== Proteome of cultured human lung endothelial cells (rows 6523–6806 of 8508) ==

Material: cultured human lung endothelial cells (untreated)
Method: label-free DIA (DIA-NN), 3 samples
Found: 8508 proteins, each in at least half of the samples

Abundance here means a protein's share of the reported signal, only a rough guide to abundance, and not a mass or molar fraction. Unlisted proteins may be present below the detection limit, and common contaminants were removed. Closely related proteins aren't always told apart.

TMEM35B [Q8NCS4]: 5 ppm; NEDD9 [Q14511]: 5 ppm; PDSS2 [Q86YH6]: 5 ppm; MKNK2 [Q9HBH9]: 5 ppm; CPNE8 [Q86YQ8]: 5 ppm; SAMD4A [Q9UPU9]: 5 ppm; IFITM2 [Q01629]: 5 ppm; KIF11 [P52732]: 5 ppm; CD200 [P41217]: 5 ppm; SLC35F2 [Q8IXU6]: 5 ppm; TK1 [P04183]: 5 ppm; C7orf25 [Q9BPX7]: 5 ppm; KMT2A [Q03164]: 5 ppm; GAB2 [Q9UQC2]: 5 ppm; TIMM10B [Q9Y5J6]: 5 ppm; TRIM46 [Q7Z4K8]: 4.9 ppm; CCNT2 [O60583]: 4.9 ppm; SNX21 [Q969T3]: 4.9 ppm; MGAT4A [Q9UM21]: 4.9 ppm; KCTD17 [Q8N5Z5]: 4.9 ppm; CEP250 [Q9BV73]: 4.9 ppm; TPST1 [O60507]: 4.9 ppm; WDR73 [Q6P4I2]: 4.9 ppm; MAF1 [Q9H063]: 4.9 ppm; SDC1 [P18827]: 4.9 ppm.
MAPKAP1 [Q9BPZ7]: 4.9 ppm; DGKQ [P52824]: 4.9 ppm; ST6GAL1 [P15907]: 4.9 ppm; AMOTL2 [Q9Y2J4]: 4.9 ppm; TACSTD2 [P09758]: 4.9 ppm; PRKCE [Q02156]: 4.9 ppm; RSRC1 [Q96IZ7]: 4.9 ppm; MRTFA [Q969V6]: 4.9 ppm; METTL15 [A6NJ78]: 4.9 ppm; PREX2 [Q70Z35]: 4.9 ppm; GDPGP1 [Q6ZNW5]: 4.9 ppm; YBEY [P58557]: 4.9 ppm; STARD5 [Q9NSY2]: 4.9 ppm; TFPT [P0C1Z6]: 4.9 ppm; SQLE [Q14534]: 4.9 ppm; CRTC3 [Q6UUV7]: 4.9 ppm; PAN3 [Q58A45]: 4.9 ppm; PCDHGC3 [Q9UN70]: 4.9 ppm; SULT1E1 [P49888]: 4.9 ppm; KDM4A [O75164]: 4.9 ppm; SEPTIN5 [Q99719]: 4.9 ppm; GMEB1 [Q9Y692]: 4.9 ppm; LYSMD3 [Q7Z3D4]: 4.9 ppm; UIMC1 [Q96RL1]: 4.9 ppm; TANC2 [Q9HCD6]: 4.9 ppm.
KBTBD4 [Q9NVX7]: 4.9 ppm; MED4 [Q9NPJ6]: 4.8 ppm; C1orf21 [Q9H246]: 4.8 ppm; CARD10 [Q9BWT7]: 4.8 ppm; SLC7A6OS [Q96CW6]: 4.8 ppm; PLAAT3 [P53816]: 4.8 ppm; CYB5R4 [Q7L1T6]: 4.8 ppm; HIRIP3 [Q9BW71]: 4.8 ppm; NSMCE4A [Q9NXX6]: 4.8 ppm; BBS2 [Q9BXC9]: 4.8 ppm; TAX1BP1 [Q86VP1]: 4.8 ppm; SERPING1 [P05155]: 4.8 ppm; BCL7B [Q9BQE9]: 4.8 ppm; PANK2 [Q9BZ23]: 4.8 ppm; GTF2H5 [Q6ZYL4]: 4.8 ppm; TMEM59 [Q9BXS4]: 4.8 ppm; MVB12B [Q9H7P6]: 4.8 ppm; NCOA4 [Q13772]: 4.8 ppm; DENND5A [Q6IQ26]: 4.8 ppm; ZYG11B [Q9C0D3]: 4.8 ppm; GINS4 [Q9BRT9]: 4.8 ppm; ZKSCAN1 [P17029]: 4.8 ppm; SORT1 [Q99523]: 4.8 ppm; RFLNA [Q6ZTI6]: 4.8 ppm, detected in 2 of 3; CALCOCO1 [Q9P1Z2]: 4.8 ppm.
YEATS4 [O95619]: 4.8 ppm; USF2 [Q15853]: 4.8 ppm; MIEF1 [Q9NQG6]: 4.7 ppm; NKAP [Q8N5F7]: 4.7 ppm; ZBTB21 [Q9ULJ3]: 4.7 ppm; MAP2K7 [O14733]: 4.7 ppm; TBC1D8B [Q0IIM8]: 4.7 ppm; LY75 [O60449]: 4.7 ppm; NUDT15 [Q9NV35]: 4.7 ppm; TRIM13 [O60858]: 4.7 ppm; GABARAP/GABARAPL2/GABARAPL1 [O95166]: 4.7 ppm; LMBRD1 [Q9NUN5]: 4.7 ppm; ZNF143 [P52747]: 4.7 ppm; MED9 [Q9NWA0]: 4.7 ppm; TMEM14C [Q9P0S9]: 4.7 ppm; TNFRSF1A [P19438]: 4.7 ppm; CFH [P08603]: 4.7 ppm; NSMCE3 [Q96MG7]: 4.7 ppm; VRK3 [Q8IV63]: 4.7 ppm; GPRIN1 [Q7Z2K8]: 4.7 ppm; POLR3K [Q9Y2Y1]: 4.7 ppm; KLHDC3 [Q9BQ90]: 4.7 ppm; KPTN [Q9Y664]: 4.7 ppm; PDE4DIP [Q5VU43]: 4.7 ppm; GINS1 [Q14691]: 4.7 ppm.
CAP2 [P40123]: 4.7 ppm; ST6GALNAC4 [Q9H4F1]: 4.7 ppm; ABHD4 [Q8TB40]: 4.7 ppm; GNPTAB [Q3T906]: 4.7 ppm; GTF3C6 [Q969F1]: 4.7 ppm; ATF6B [Q99941]: 4.7 ppm; MRC1 [P22897]: 4.7 ppm, detected in 2 of 3; RPS6KC1 [Q96S38]: 4.7 ppm; SLC46A3 [Q7Z3Q1]: 4.7 ppm; ACYP2 [P14621]: 4.7 ppm; EMSY [Q7Z589]: 4.7 ppm; POLR3G [O15318]: 4.7 ppm; GDF3 [Q9NR23]: 4.7 ppm; SMC5 [Q8IY18]: 4.7 ppm; MLYCD [O95822]: 4.7 ppm; PEX1 [O43933]: 4.7 ppm; POT1 [Q9NUX5]: 4.6 ppm; KLHL11 [Q9NVR0]: 4.6 ppm; DBNDD1 [Q9H9R9]: 4.6 ppm; DNM1 [Q05193]: 4.6 ppm, detected in 2 of 3; TBC1D7 [Q9P0N9]: 4.6 ppm; SLIT2 [O94813]: 4.6 ppm, detected in 2 of 3; PLCL2 [Q9UPR0]: 4.6 ppm; LRRC42 [Q9Y546]: 4.6 ppm; ATP7A [Q04656]: 4.6 ppm.
POMT1 [Q9Y6A1]: 4.6 ppm; NEMP1 [O14524]: 4.6 ppm; EDN1 [P05305]: 4.6 ppm; PHF1 [O43189]: 4.6 ppm; GNA14 [O95837]: 4.6 ppm, detected in 2 of 3; PLEKHA3 [Q9HB20]: 4.6 ppm; DIAPH3 [Q9NSV4]: 4.6 ppm; ZEB2 [O60315]: 4.6 ppm; WDR19 [Q8NEZ3]: 4.6 ppm; IFT81 [Q8WYA0]: 4.6 ppm; FERRY3 [Q9NQ89]: 4.6 ppm; PLK1 [P53350]: 4.6 ppm; PRR12 [Q9ULL5]: 4.6 ppm; SLFN13/SLFN11 [Q68D06]: 4.6 ppm; PMS2 [P54278]: 4.6 ppm; METTL5 [Q9NRN9]: 4.6 ppm; PARL [Q9H300]: 4.6 ppm; NSL1 [Q96IY1]: 4.6 ppm; SNED1 [Q8TER0]: 4.6 ppm; IQSEC2/IQSEC1 [Q5JU85]: 4.6 ppm; SENP6 [Q9GZR1]: 4.5 ppm; RBPJ [Q06330]: 4.5 ppm; GLI3 [P10071]: 4.5 ppm; MANEA [Q5SRI9]: 4.5 ppm; CYB5R2 [Q6BCY4]: 4.5 ppm, detected in 2 of 3.
SNX14 [Q9Y5W7]: 4.5 ppm; OLFML3 [Q9NRN5]: 4.5 ppm; KIAA1217 [Q5T5P2]: 4.5 ppm; KBTBD7 [Q8WVZ9]: 4.5 ppm; C3 [P01024]: 4.5 ppm; PARP10 [Q53GL7]: 4.5 ppm; GPS2 [Q13227]: 4.5 ppm; SLC2A8 [Q9NY64]: 4.5 ppm; MRPL52 [Q86TS9]: 4.5 ppm; DNAJC14 [Q6Y2X3]: 4.5 ppm; PRUNE1 [Q86TP1]: 4.5 ppm; SH3GL2 [Q99962]: 4.5 ppm, detected in 2 of 3; RXRB [P28702]: 4.5 ppm; SPHK2 [Q9NRA0]: 4.5 ppm; SENP2 [Q9HC62]: 4.5 ppm; MOCS2 [O96007]: 4.5 ppm; AMMECR1L [Q6DCA0]: 4.5 ppm; NEK3 [P51956]: 4.5 ppm; RDH10 [Q8IZV5]: 4.5 ppm; STXBP4 [Q6ZWJ1]: 4.5 ppm; DUS1L [Q6P1R4]: 4.5 ppm; SRSF8 [Q9BRL6]: 4.5 ppm; ZNF574 [Q6ZN55]: 4.5 ppm; PHKA1 [P46020]: 4.5 ppm; PBLD [P30039]: 4.5 ppm.
CEP192 [Q8TEP8]: 4.5 ppm; HDAC4 [P56524]: 4.5 ppm; CCDC12 [Q8WUD4]: 4.4 ppm; PRKAB2 [O43741]: 4.4 ppm; PINX1 [Q96BK5]: 4.4 ppm; CADM1 [Q9BY67]: 4.4 ppm; SEMA4C [Q9C0C4]: 4.4 ppm; SLC25A16 [P16260]: 4.4 ppm; MIB2 [Q96AX9]: 4.4 ppm; GINS3 [Q9BRX5]: 4.4 ppm; GDPD1 [Q8N9F7]: 4.4 ppm; C3orf38 [Q5JPI3]: 4.4 ppm; TIMP3 [P35625]: 4.4 ppm, detected in 2 of 3; PLA2G4C [Q9UP65]: 4.4 ppm; ADCY6 [O43306]: 4.4 ppm; ZCCHC9 [Q8N567]: 4.4 ppm; PLXNB1 [O43157]: 4.4 ppm; RC3H1 [Q5TC82]: 4.4 ppm; RFX5 [P48382]: 4.4 ppm; KDELR2 [P33947]: 4.4 ppm; PDK1 [Q15118]: 4.4 ppm; METTL17 [Q9H7H0]: 4.4 ppm; ARHGEF37 [A1IGU5]: 4.4 ppm; PANX1 [Q96RD7]: 4.4 ppm; DHRS13 [Q6UX07]: 4.4 ppm.
B9D2 [Q9BPU9]: 4.4 ppm; CCDC186 [Q7Z3E2]: 4.4 ppm; KIF2C [Q99661]: 4.4 ppm; CCDC61 [Q9Y6R9]: 4.4 ppm; TMEM39B [Q9GZU3]: 4.4 ppm; REEP6 [Q96HR9]: 4.4 ppm; RTKN [Q9BST9]: 4.4 ppm; KCTD1 [Q719H9]: 4.4 ppm; DGUOK [Q16854]: 4.4 ppm; EVI2B [P34910]: 4.4 ppm; ITGA11 [Q9UKX5]: 4.4 ppm; ACTR5 [Q9H9F9]: 4.4 ppm; DDX59 [Q5T1V6]: 4.4 ppm; ADAT3 [Q96EY9]: 4.4 ppm; FBXL15 [Q9H469]: 4.4 ppm; ARL14EP [Q8N8R7]: 4.3 ppm; RNASEL [Q05823]: 4.3 ppm; EP300 [Q09472]: 4.3 ppm; GBP4 [Q96PP9]: 4.3 ppm; GPATCH4 [Q5T3I0]: 4.3 ppm; RAB38 [P57729]: 4.3 ppm; LAMB3 [Q13751]: 4.3 ppm, detected in 2 of 3; ZNG1F/ZNG1A [Q4V339]: 4.3 ppm; KDM3A [Q9Y4C1]: 4.3 ppm; NR2C2 [P49116]: 4.3 ppm.
DESI2 [Q9BSY9]: 4.3 ppm; ODF2 [Q5BJF6]: 4.3 ppm; PI4K2B [Q8TCG2]: 4.3 ppm; SLC20A1 [Q8WUM9]: 4.3 ppm; ZBED1 [O96006]: 4.3 ppm; GFPT2 [O94808]: 4.3 ppm; PJA2 [O43164]: 4.3 ppm; ACTN2 [P35609]: 4.3 ppm; CTNNAL1 [Q9UBT7]: 4.3 ppm; TNFAIP1 [Q13829]: 4.3 ppm; HMG20B [Q9P0W2]: 4.3 ppm; MED13L [Q71F56]: 4.3 ppm; ABHD6 [Q9BV23]: 4.3 ppm; JADE3 [Q92613]: 4.3 ppm; POLE4 [Q9NR33]: 4.3 ppm; ARL6 [Q9H0F7]: 4.3 ppm; PRR14L [Q5THK1]: 4.3 ppm; EAF1 [Q96JC9]: 4.3 ppm; SULT1C4 [O75897]: 4.3 ppm; RBIS [Q8N0T1]: 4.2 ppm; AIFM2 [Q9BRQ8]: 4.2 ppm; ABCA6 [Q8N139]: 4.2 ppm; NBEA [Q8NFP9]: 4.2 ppm; TBC1D1 [Q86TI0]: 4.2 ppm; UBR3 [Q6ZT12]: 4.2 ppm.
ZMYM2 [Q9UBW7]: 4.2 ppm; NPHP3 [Q7Z494]: 4.2 ppm; TNRC6A [Q8NDV7]: 4.2 ppm; AP4B1 [Q9Y6B7]: 4.2 ppm; TMEM175 [Q9BSA9]: 4.2 ppm; ZBTB2 [Q8N680]: 4.2 ppm; TLK2 [Q86UE8]: 4.2 ppm; CDK5RAP1 [Q96SZ6]: 4.2 ppm; BCL2L2 [Q92843]: 4.2 ppm; CRYBG1 [Q9Y4K1]: 4.2 ppm; DHX32 [Q7L7V1]: 4.2 ppm; ZER1 [Q7Z7L7]: 4.2 ppm; RNF41 [Q9H4P4]: 4.2 ppm; TCP11L2 [Q8N4U5]: 4.2 ppm; WSCD1 [Q658N2]: 4.2 ppm; PCNX3 [Q9H6A9]: 4.2 ppm; GPR108 [Q9NPR9]: 4.2 ppm; BOLA3 [Q53S33]: 4.2 ppm; CDAN1 [Q8IWY9]: 4.2 ppm; MTMR3 [Q13615]: 4.2 ppm; ZDHHC14 [Q8IZN3]: 4.2 ppm; DDX55 [Q8NHQ9]: 4.2 ppm; SCARA3 [Q6AZY7]: 4.2 ppm; TPRA1 [Q86W33]: 4.2 ppm; SYT11 [Q9BT88]: 4.2 ppm.
KDM5A [P29375]: 4.2 ppm; CYB5D2 [Q8WUJ1]: 4.2 ppm; SZT2 [Q5T011]: 4.1 ppm; PYGO2 [Q9BRQ0]: 4.1 ppm; STIM2 [Q9P246]: 4.1 ppm; TXNDC11 [Q6PKC3]: 4.1 ppm; NCAPH2 [Q6IBW4]: 4.1 ppm; WASHC2C [Q9Y4E1]: 4.1 ppm; RELN [P78509]: 4.1 ppm.